**MUP1 – High-affinity methionine permease, Saccharomyces cerevisiae**

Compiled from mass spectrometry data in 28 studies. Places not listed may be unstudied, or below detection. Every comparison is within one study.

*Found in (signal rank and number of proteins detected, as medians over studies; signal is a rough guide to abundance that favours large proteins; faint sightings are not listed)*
cultured cells [no. 1800 of 3800 (18 studies, middle half 1400 to 2400)]

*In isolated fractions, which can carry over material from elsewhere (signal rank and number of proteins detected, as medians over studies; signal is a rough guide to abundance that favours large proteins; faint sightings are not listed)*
cultured cells, 24,000 g pellet [no. 880 of 3400 (1 study)]
cultured cells, 12,000 g pellet [no. 990 of 3600 (1 study)]

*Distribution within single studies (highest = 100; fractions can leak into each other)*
fractions of cultured cells: ER membranes, Rtn1 immunoisolation 100, carbonate-washed membranes 72, crude membranes 32, whole 11
fractions of cultured cells: 24,000 g pellet 100, 12,000 g pellet 92, 6,000 g pellet 52, 1,000 g pellet 23, down to 3,000 g pellet 15

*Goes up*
tunicamycin (4 h) vs untreated, in wild-type Saccharomyces cerevisiae cells grown in SCD medium: 1.5x (n=4)
tunicamycin (2 h) vs untreated, in wild-type Saccharomyces cerevisiae cells grown in SCD medium: 2.7x (n=4)
two-compartment scale-down system with glucose gradients vs single well-mixed chemostat, in glucose-limited chemostat cultures of Saccharomyces cerevisiae CEN.PK113-7D: 1.6x (n=18)
Hsf1 depletion with Msn2/Msn4 deletion vs control strain, at 42 °C for 30 min, in Saccharomyces cerevisiae anchor-away strain cells: 2.1x (n=3)
2 h recovery vs YPE growth, wild type, in Saccharomyces cerevisiae cells: 3.4x (n=3)
vps1 deletion vs wild type, in vacuoles isolated from Saccharomyces cerevisiae cells: 2.7x (n=3)

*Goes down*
Zeocin vs untreated, in wild-type cells, in chromatin fraction of alpha-factor G1-arrested Saccharomyces cerevisiae cells: 1.6x (n=3)

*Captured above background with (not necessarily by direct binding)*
Mcm4-GFP pull-down vs untagged control, both untreated, in GFP-trap pull-downs from Saccharomyces cerevisiae W303 cells: 2.3x (n=4)
Mcm4-GFP pull-down vs untagged control, both with MMS, in GFP-trap pull-downs from Saccharomyces cerevisiae W303 cells: 2.7x (n=3)

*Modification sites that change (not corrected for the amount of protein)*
S42 phosphorylation (P50276): npr1 deletion vs wild type, both treated with rapamycin for 1 h, in Saccharomyces cerevisiae cells grown in synthetic dextrose complete medium: 10x lower (n=3)
S42 phosphorylation (P50276): nitrogen starvation vs exponential growth, wild type, in Saccharomyces cerevisiae wild-type cells grown in synthetic dextrose complete medium: 3.5x higher (n=6)
T552 phosphorylation (P50276): rapamycin for 1 h vs untreated, in npr1 deletion cells, in Saccharomyces cerevisiae cells grown in synthetic dextrose complete medium: 4x lower (n=3)